## Protein content of normal human adrenal gland from fixed, paraffin-embedded tissue [1-242 of 6295]

Normal human adrenal glands served as controls in a proteomic study of bilateral macronodular adrenocortical disease, a cause of adrenal enlargement and cortisol excess. Tissue was macrodissected from formalin-fixed, paraffin-embedded sections, deparaffinized, and its proteins extracted and measured by mass spectrometry. The adrenal cortex makes steroid hormones such as cortisol and aldosterone from cholesterol, while the inner medulla is a neuroendocrine tissue that secretes catecholamines.

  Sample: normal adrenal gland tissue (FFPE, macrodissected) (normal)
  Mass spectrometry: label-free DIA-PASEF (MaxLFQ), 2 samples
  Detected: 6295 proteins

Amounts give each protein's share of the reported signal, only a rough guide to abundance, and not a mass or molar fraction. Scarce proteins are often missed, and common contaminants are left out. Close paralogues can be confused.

| symbol | accession | name | abundance (%) |
| --- | --- | --- | --- |
| CYP11B1 | P15538 | Cytochrome P450 11B1, mitochondrial | 1.3 |
| CYP11A1 | P05108 | Cholesterol side-chain cleavage enzyme, mitochondrial | 1.2 |
| HBB | P68871 | Hemoglobin subunit beta | 1.1 |
| AKR1B1 | P15121 | Aldo-keto reductase family 1 member B1 | 0.71 |
| VAT1 | Q99536 | Synaptic vesicle membrane protein VAT-1 homolog | 0.7 |
| CYP17A1 | P05093 | Steroid 17-alpha-hydroxylase/17,20 lyase | 0.69 |
| GSTA1 | P08263 | Glutathione S-transferase A1 | 0.69 |
| MSN | P26038 | Moesin | 0.6 |
| HBA1 | P69905 | Hemoglobin subunit alpha | 0.54 |
| MDH2 | P40926 | Malate dehydrogenase, mitochondrial | 0.54 |
| ATP5F1A | P25705 | ATP synthase F(1) complex subunit alpha, mitochondrial | 0.5 |
| H4C1 | P62805 | Histone H4 | 0.48 |
| HSD3B2 | P26439 | 3 beta-hydroxysteroid dehydrogenase/Delta 5-->4-isomerase type 2 | 0.47 |
| CHGB | P05060 | Secretogranin-1 | 0.45 |
| HSPD1 | P10809 | 60 kDa heat shock protein, mitochondrial | 0.44 |
| VIM | P08670 | Vimentin | 0.44 |
| H2AX | P16104 | Histone H2AX | 0.44 |
| EPHX1 | P07099 | Epoxide hydrolase 1 | 0.42 |
| FDXR | P22570 | NADPH:adrenodoxin oxidoreductase, mitochondrial | 0.42 |
| H1-2 | P16403 | Histone H1.2 | 0.41 |
| SOD2 | P04179 | Superoxide dismutase [Mn], mitochondrial | 0.38 |
| H2AC4/H2AC25 | P04908 | Histone H2A type 1-B/E | 0.37 |
| SLC25A3 | Q00325 | Solute carrier family 25 member 3 | 0.37 |
| ACTB/ACTG1 | P60709 | Actin, cytoplasmic 1 | 0.37 |
| ACTBL2 | Q562R1 | Beta-actin-like protein 2 | 0.37 |
| COL4A1 | P02462 | Collagen alpha-1(IV) chain | 0.36 |
| PHB2 | Q99623 | Prohibitin-2 | 0.36 |
| CTSD | P07339 | Cathepsin D | 0.36 |
| ANXA5 | P08758 | Annexin A5 | 0.34 |
| RPS27A | P62979 | Ubiquitin-ribosomal protein eS31 fusion protein | 0.34 |
| ENO1 | P06733 | Alpha-enolase | 0.33 |
| CYP21A2 | P08686 | Steroid 21-hydroxylase | 0.32 |
| GSN | P06396 | Gelsolin | 0.32 |
| DES | P17661 | Desmin | 0.32 |
| LDHB | P07195 | L-lactate dehydrogenase B chain | 0.29 |
| HNRNPK | P61978 | Heterogeneous nuclear ribonucleoprotein K | 0.28 |
| GAPDH | P04406 | Glyceraldehyde-3-phosphate dehydrogenase | 0.28 |
| TUBB4A | P04350 | Tubulin beta-4A chain | 0.28 |
| TUBA1C | Q9BQE3 | Tubulin alpha-1C chain | 0.28 |
| FLNA | P21333 | Filamin-A | 0.27 |
| LMNA | P02545 | Prelamin-A/C | 0.27 |
| GPI | P06744 | Glucose-6-phosphate isomerase | 0.27 |
| HSPA9 | P38646 | Stress-70 protein, mitochondrial | 0.26 |
| ALB | P02768 | Albumin | 0.26 |
| TKT | P29401 | Transketolase | 0.25 |
| H2BC5 | P58876 | Histone H2B type 1-D | 0.25 |
| HADHB | P55084 | Trifunctional enzyme subunit beta, mitochondrial | 0.25 |
| CYCS | P99999 | Cytochrome c | 0.24 |
| NME2 | P22392 | Nucleoside diphosphate kinase B | 0.24 |
| PRDX3 | P30048 | Thioredoxin-dependent peroxide reductase, mitochondrial | 0.24 |
| APOA1 | P02647 | Apolipoprotein A-I | 0.24 |
| ACTN4 | O43707 | Alpha-actinin-4 | 0.24 |
| ACTG2 | P63267 | Actin, gamma-enteric smooth muscle | 0.23 |
| ANXA6 | P08133 | Annexin A6 | 0.23 |
| PGAM1 | P18669 | Phosphoglycerate mutase 1 | 0.23 |
| FGG | P02679 | Fibrinogen gamma chain | 0.23 |
| HIBCH | Q6NVY1 | 3-hydroxyisobutyryl-CoA hydrolase, mitochondrial | 0.23 |
| ATP5MF | P56134 | ATP synthase F(0) complex subunit f, mitochondrial | 0.23 |
| MYL6 | P60660 | Myosin light polypeptide 6 | 0.22 |
| ALDH2 | P05091 | Aldehyde dehydrogenase, mitochondrial | 0.22 |
| TPI1 | P60174 | Triosephosphate isomerase | 0.22 |
| PRDX2 | P32119 | Peroxiredoxin-2 | 0.22 |
| PGK1 | P00558 | Phosphoglycerate kinase 1 | 0.22 |
| CHGA | P10645 | Chromogranin-A | 0.22 |
| EEF1A2 | Q05639 | Elongation factor 1-alpha 2 | 0.21 |
| PRDX6 | P30041 | Peroxiredoxin-6 | 0.21 |
| P4HB | P07237 | Protein disulfide-isomerase | 0.2 |
| IGHG1 | P01857 | Immunoglobulin heavy constant gamma 1 | 0.2 |
| HSPB1 | P04792 | Heat shock protein beta-1 | 0.19 |
| ATP5F1B | P06576 | ATP synthase F(1) complex subunit beta, mitochondrial | 0.19 |
| RPL10 | P27635 | Large ribosomal subunit protein uL16 | 0.19 |
| CS | O75390 | Citrate synthase, mitochondrial | 0.19 |
| ACAT1 | P24752 | Acetyl-CoA acetyltransferase, mitochondrial | 0.19 |
| ADH1B | P00325 | All-trans-retinol dehydrogenase [NAD(+)] ADH1B | 0.18 |
| RPS4X | P62701 | Small ribosomal subunit protein eS4, X isoform | 0.18 |
| ACADVL | P49748 | Very long-chain specific acyl-CoA dehydrogenase, mitochondrial | 0.18 |
| DBH | P09172 | Dopamine beta-hydroxylase | 0.18 |
| CYB5B | O43169 | Cytochrome b5 type B | 0.18 |
| GSTO1 | P78417 | Glutathione S-transferase omega-1 | 0.18 |
| TPM4 | P67936 | Tropomyosin alpha-4 chain | 0.18 |
| DHCR24 | Q15392 | Delta(24)-sterol reductase | 0.18 |
| PEBP1 | P30086 | Phosphatidylethanolamine-binding protein 1 | 0.18 |
| HSPA8 | P11142 | Heat shock cognate 71 kDa protein | 0.17 |
| ATP5PB | P24539 | ATP synthase peripheral stalk subunit b, mitochondrial | 0.17 |
| CYB5R3 | P00387 | NADH-cytochrome b5 reductase 3 | 0.17 |
| HADHA | P40939 | Trifunctional enzyme subunit alpha, mitochondrial | 0.17 |
| SFPQ | P23246 | Splicing factor, proline- and glutamine-rich | 0.17 |
| COL6A3 | P12111 | Collagen alpha-3(VI) chain | 0.16 |
| HSPA1A/HSPA1B | P0DMV8 | Heat shock 70 kDa protein 1A | 0.16 |
| TAGLN | Q01995 | Transgelin | 0.16 |
| CLTC | Q00610 | Clathrin heavy chain 1 | 0.16 |
| RPS16 | P62249 | Small ribosomal subunit protein uS9 | 0.16 |
| PKM | P14618 | Pyruvate kinase PKM | 0.15 |
| HNRNPC | P07910 | Heterogeneous nuclear ribonucleoproteins C1/C2 | 0.15 |
| COL6A1 | P12109 | Collagen alpha-1(VI) chain | 0.15 |
| PSMB2 | P49721 | Proteasome subunit beta type-2 | 0.15 |
| HADH | Q16836 | Hydroxyacyl-coenzyme A dehydrogenase, mitochondrial | 0.15 |
| ETFA | P13804 | Electron transfer flavoprotein subunit alpha, mitochondrial | 0.15 |
| HSP90AA1 | P07900 | Heat shock protein HSP 90-alpha | 0.15 |
| IGHG3 | P01860 | Immunoglobulin heavy constant gamma 3 | 0.14 |
| H3-7 | Q5TEC6 | Histone H3-7 | 0.14 |
| HNRNPU | Q00839 | Heterogeneous nuclear ribonucleoprotein U | 0.14 |
| RPS11 | P62280 | Small ribosomal subunit protein uS17 | 0.14 |
| TF | P02787 | Serotransferrin | 0.14 |
| TH | P07101 | Tyrosine 3-monooxygenase | 0.14 |
| AOX1 | Q06278 | Aldehyde oxidase | 0.14 |
| YWHAG | P61981 | 14-3-3 protein gamma | 0.14 |
| GANAB | Q14697 | Neutral alpha-glucosidase AB | 0.14 |
| TUBB | P07437 | Tubulin beta chain | 0.14 |
| UBA1 | P22314 | Ubiquitin-like modifier-activating enzyme 1 | 0.13 |
| MDH1 | P40925 | Malate dehydrogenase, cytoplasmic | 0.13 |
| FGA | P02671 | Fibrinogen alpha chain | 0.13 |
| LONP1 | P36776 | Lon protease homolog, mitochondrial | 0.13 |
| NONO | Q15233 | Non-POU domain-containing octamer-binding protein | 0.13 |
| RPL3 | P39023 | Large ribosomal subunit protein uL3 | 0.13 |
| ACTA1 | P68133 | Actin, alpha skeletal muscle | 0.13 |
| SLC25A5 | P05141 | ADP/ATP translocase 2 | 0.13 |
| PPIF | P30405 | Peptidyl-prolyl cis-trans isomerase F, mitochondrial | 0.13 |
| ACAA2 | P42765 | 3-ketoacyl-CoA thiolase, mitochondrial | 0.13 |
| RTN4 | Q9NQC3 | Reticulon-4 | 0.13 |
| TST | Q16762 | Thiosulfate sulfurtransferase | 0.13 |
| HSPB6 | O14558 | Heat shock protein beta-6 | 0.13 |
| C3 | P01024 | Complement C3 | 0.12 |
| MIF | P14174 | Macrophage migration inhibitory factor | 0.12 |
| IDH1 | O75874 | Isocitrate dehydrogenase [NADP] cytoplasmic | 0.12 |
| AHCY | P23526 | Adenosylhomocysteinase | 0.12 |
| HSP90B1 | P14625 | Endoplasmin | 0.12 |
| TRAP1 | Q12931 | Heat shock protein 75 kDa, mitochondrial | 0.12 |
| SERPINA1 | P01009 | Alpha-1-antitrypsin | 0.12 |
| AKR7A2 | O43488 | Aflatoxin B1 aldehyde reductase member 2 | 0.12 |
| PPIA | P62937 | Peptidyl-prolyl cis-trans isomerase A | 0.12 |
| PRDX5 | P30044 | Peroxiredoxin-5, mitochondrial | 0.12 |
| FN1 | P02751 | Fibronectin | 0.12 |
| EEF1A1/EEF1A1P5 | P68104 | Elongation factor 1-alpha 1 | 0.12 |
| MYCL | P12524 | Protein L-Myc | 0.12 |
| ACTN1 | P12814 | Alpha-actinin-1 | 0.12 |
| SCARB1 | Q8WTV0 | Scavenger receptor class B member 1 | 0.12 |
| ALDH1A1 | P00352 | Aldehyde dehydrogenase 1A1 | 0.12 |
| EZR | P15311 | Ezrin | 0.11 |
| H3-3A | P84243 | Histone H3.3 | 0.11 |
| RPL14 | P50914 | Large ribosomal subunit protein eL14 | 0.11 |
| IGLC7 | A0M8Q6 | Immunoglobulin lambda constant 7 | 0.11 |
| HSPG2 | P98160 | Basement membrane-specific heparan sulfate proteoglycan core protein | 0.11 |
| HSPA5 | P11021 | Endoplasmic reticulum chaperone BiP | 0.11 |
| MYH9 | P35579 | Myosin-9 | 0.11 |
| SDHA | P31040 | Succinate dehydrogenase [ubiquinone] flavoprotein subunit, mitochondrial | 0.11 |
| RPS7 | P62081 | Small ribosomal subunit protein eS7 | 0.11 |
| COX4I1 | P13073 | Cytochrome c oxidase subunit 4 isoform 1, mitochondrial | 0.11 |
| YWHAE | P62258 | 14-3-3 protein epsilon | 0.11 |
| HSPE1 | P61604 | 10 kDa heat shock protein, mitochondrial | 0.11 |
| ATP5F1C | P36542 | ATP synthase F(1) complex subunit gamma, mitochondrial | 0.11 |
| SPEG | Q15772 | Striated muscle preferentially expressed protein kinase | 0.11 |
| SRSF1 | Q07955 | Serine/arginine-rich splicing factor 1 | 0.11 |
| RPL4 | P36578 | Large ribosomal subunit protein uL4 | 0.11 |
| DLD | P09622 | Dihydrolipoyl dehydrogenase, mitochondrial | 0.1 |
| ANXA2 | P07355 | Annexin A2 | 0.1 |
| TPP1 | O14773 | Tripeptidyl-peptidase 1 | 0.1 |
| RPS18 | P62269 | Small ribosomal subunit protein uS13 | 0.1 |
| SERPINB6 | P35237 | Serpin B6 | 0.1 |
| ALDH3A2 | P51648 | Aldehyde dehydrogenase family 3 member A2 | 0.1 |
| RPSA | P08865 | Small ribosomal subunit protein uS2 | 0.1 |
| APCS | P02743 | Serum amyloid P-component | 0.1 |
| GOT2 | P00505 | Aspartate aminotransferase, mitochondrial | 0.1 |
| ALDOA | P04075 | Fructose-bisphosphate aldolase A | 0.1 |
| ARHGDIA | P52565 | Rho GDP-dissociation inhibitor 1 | 0.1 |
| PDIA3 | P30101 | Protein disulfide-isomerase A3 | 0.1 |
| PAFAH1B2 | P68402 | Platelet-activating factor acetylhydrolase IB subunit alpha2 | 0.1 |
| DLST | P36957 | Dihydrolipoyllysine-residue succinyltransferase component of 2-oxoglutarate dehydrogenase complex, mitochondrial | 0.099 |
| NPM1 | P06748 | Nucleophosmin | 0.099 |
| HSP90AB1 | P08238 | Heat shock protein HSP 90-beta | 0.099 |
| H2AC21 | Q8IUE6 | Histone H2A type 2-B | 0.098 |
| ALDH9A1 | P49189 | 4-trimethylaminobutyraldehyde dehydrogenase | 0.098 |
| DPP7 | Q9UHL4 | Dipeptidyl peptidase 2 | 0.097 |
| NNT | Q13423 | NAD(P) transhydrogenase, mitochondrial | 0.097 |
| RPL8 | P62917 | Large ribosomal subunit protein uL2 | 0.097 |
| YWHAZ | P63104 | 14-3-3 protein zeta/delta | 0.097 |
| DCXR | Q7Z4W1 | L-xylulose reductase | 0.096 |
| RPS14 | P62263 | Small ribosomal subunit protein uS11 | 0.095 |
| GSTP1 | P09211 | Glutathione S-transferase P | 0.095 |
| VTN | P04004 | Vitronectin | 0.095 |
| CRYZ | Q08257 | Quinone oxidoreductase | 0.094 |
| SPTBN1 | Q01082 | Spectrin beta chain, non-erythrocytic 1 | 0.094 |
| DPYSL2 | Q16555 | Dihydropyrimidinase-related protein 2 | 0.093 |
| RPL18 | Q07020 | Large ribosomal subunit protein eL18 | 0.093 |
| SLC25A1 | P53007 | Tricarboxylate transport protein, mitochondrial | 0.093 |
| MAOB | P27338 | Amine oxidase [flavin-containing] B | 0.093 |
| ARL6IP5 | O75915 | PRA1 family protein 3 | 0.092 |
| IDH3B | O43837 | Isocitrate dehydrogenase [NAD] subunit beta, mitochondrial | 0.092 |
| GALM | Q96C23 | Galactose mutarotase | 0.091 |
| RPL22 | P35268 | Large ribosomal subunit protein eL22 | 0.091 |
| TUBB8 | Q3ZCM7 | Tubulin beta-8 chain | 0.09 |
| LAMP2 | P13473 | Lysosome-associated membrane glycoprotein 2 | 0.09 |
| PSME2 | Q9UL46 | Proteasome activator complex subunit 2 | 0.089 |
| PNMT | P11086 | Phenylethanolamine N-methyltransferase | 0.088 |
| NDUFA13 | Q9P0J0 | NADH dehydrogenase [ubiquinone] 1 alpha subcomplex subunit 13 | 0.088 |
| FDX1 | P10109 | Adrenodoxin, mitochondrial | 0.088 |
| H1-0 | P07305 | Histone H1.0 | 0.088 |
| DDX5 | P17844 | Probable ATP-dependent RNA helicase DDX5 | 0.087 |
| PTBP1 | P26599 | Polypyrimidine tract-binding protein 1 | 0.087 |
| H2BC20P/H2BC19P | Q6DN03 | Putative histone H2B type 2-C | 0.087 |
| EEF2 | P13639 | Elongation factor 2 | 0.087 |
| RPS23 | P62266 | Small ribosomal subunit protein uS12 | 0.087 |
| GDI2 | P50395 | Rab GDP dissociation inhibitor beta | 0.086 |
| IGKC | P01834 | Immunoglobulin kappa constant | 0.085 |
| HP1BP3 | Q5SSJ5 | Heterochromatin protein 1-binding protein 3 | 0.085 |
| COL6A2 | P12110 | Collagen alpha-2(VI) chain | 0.085 |
| IGLL5 | B9A064 | Immunoglobulin lambda-like polypeptide 5 | 0.084 |
| MPC2 | O95563 | Mitochondrial pyruvate carrier 2 | 0.084 |
| XRCC5 | P13010 | X-ray repair cross-complementing protein 5 | 0.084 |
| MTHFD1 | P11586 | C-1-tetrahydrofolate synthase, cytoplasmic | 0.083 |
| MYH11 | P35749 | Myosin-11 | 0.083 |
| TLN1 | Q9Y490 | Talin-1 | 0.081 |
| SLC25A11 | Q02978 | Mitochondrial 2-oxoglutarate/malate carrier protein | 0.08 |
| ERGIC1 | Q969X5 | Endoplasmic reticulum-Golgi intermediate compartment protein 1 | 0.08 |
| SORBS2 | O94875 | Sorbin and SH3 domain-containing protein 2 | 0.079 |
| ECH1 | Q13011 | Delta(3,5)-Delta(2,4)-dienoyl-CoA isomerase, mitochondrial | 0.079 |
| HNRNPA2B1 | P22626 | Heterogeneous nuclear ribonucleoproteins A2/B1 | 0.079 |
| SULT2A1 | Q06520 | Sulfotransferase 2A1 | 0.079 |
| PAFAH2 | Q99487 | Platelet-activating factor acetylhydrolase 2, cytoplasmic | 0.078 |
| RPS9 | P46781 | Small ribosomal subunit protein uS4 | 0.078 |
| RPS20 | P60866 | Small ribosomal subunit protein uS10 | 0.078 |
| MGST3 | O14880 | Glutathione S-transferase 3, mitochondrial | 0.078 |
| DDT | P30046 | D-dopachrome decarboxylase | 0.078 |
| CAPZA1 | P52907 | F-actin-capping protein subunit alpha-1 | 0.077 |
| PDIA6 | Q15084 | Protein disulfide-isomerase A6 | 0.077 |
| NME3 | Q13232 | Nucleoside diphosphate kinase 3 | 0.077 |
| KGD4 | P82909 | Alpha-ketoglutarate dehydrogenase component 4 | 0.076 |
| MAPK3 | P27361 | Mitogen-activated protein kinase 3 | 0.076 |
| PCCA | P05165 | Propionyl-CoA carboxylase alpha chain, mitochondrial | 0.076 |
| VCP | P55072 | Transitional endoplasmic reticulum ATPase | 0.076 |
| FLNB | O75369 | Filamin-B | 0.075 |
| HSDL2 | Q6YN16 | Hydroxysteroid dehydrogenase-like protein 2 | 0.075 |
| PFKM | P08237 | ATP-dependent 6-phosphofructokinase, muscle type | 0.075 |
| RPS2 | P15880 | Small ribosomal subunit protein uS5 | 0.074 |
| NDUFA9 | Q16795 | NADH dehydrogenase [ubiquinone] 1 alpha subcomplex subunit 9, mitochondrial | 0.074 |
| UQCRC2 | P22695 | Cytochrome b-c1 complex subunit 2, mitochondrial | 0.074 |
| RPN1 | P04843 | Dolichyl-diphosphooligosaccharide--protein glycosyltransferase subunit 1 | 0.073 |
| APRT | P07741 | Adenine phosphoribosyltransferase | 0.073 |
| ARPC4 | P59998 | Actin-related protein 2/3 complex subunit 4 | 0.073 |
| SSBP1 | Q04837 | Single-stranded DNA-binding protein, mitochondrial | 0.073 |
| IMMT | Q16891 | MICOS complex subunit MIC60 | 0.073 |
| PHB1 | P35232 | Prohibitin 1 | 0.073 |

Enzymes of the cortisol synthesis pathway stand out near the top: the side-chain cleavage enzyme CYP11A1, HSD3B2, CYP17A1, CYP21A2 and CYP11B1, together with the electron-supplying adrenodoxin reductase FDXR. Secretogranin-1 (CHGB), a secretory granule protein of chromaffin cells, points to some medulla in the samples. Hemoglobin, albumin and apolipoprotein A-I come from blood held in this well-perfused organ.